== Kryptolebias marmoratus XP_017290784.1, serine/arginine-rich splicing factor 1 ==

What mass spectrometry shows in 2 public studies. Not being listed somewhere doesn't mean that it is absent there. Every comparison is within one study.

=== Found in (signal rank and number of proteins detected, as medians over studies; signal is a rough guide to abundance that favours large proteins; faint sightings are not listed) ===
  forebrain — no. 140 of 1200 (1 study)
  brain — no. 280 of 810 (1 study)
  liver — no. 450 of 800 (1 study)